Tmem131 (Transmembrane protein 131 homolog) in Drosophila melanogaster

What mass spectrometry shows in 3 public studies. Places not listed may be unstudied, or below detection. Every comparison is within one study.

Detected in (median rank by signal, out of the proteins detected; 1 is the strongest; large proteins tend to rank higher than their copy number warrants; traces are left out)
* S2R+ cells  no. 2600 of 4200 (1 study)
* prepupa  no. 3700 of 6900 (1 study)

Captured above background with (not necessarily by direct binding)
* NeutrAvidin pull-downs of biotinylated proteins from fat body of Drosophila melanogaster larvae 6 h after wing imaginal disc ablation; Golgi Mgat2-TurboID vs cytosolic V5-TurboID labeling: 6.1× (n=3)
* NeutrAvidin pull-downs of biotinylated proteins from fat body of Drosophila melanogaster larvae 6 h after wing imaginal disc ablation; ER BirA*G3-ER vs cytosolic V5-TurboID labeling: 4.8× (n=3)
* NeutrAvidin pull-downs of biotinylated proteins from fat body of Drosophila melanogaster larvae 6 h after wing imaginal disc ablation; Golgi Mgat2-TurboID vs lacZ without TurboID: 4.9× (n=3)
* NeutrAvidin pull-downs of biotinylated proteins from fat body of Drosophila melanogaster larvae 0 h after wing imaginal disc ablation; Golgi Mgat2-TurboID vs cytosolic V5-TurboID labeling: 7.8× (n=3); this study has 3 more such comparisons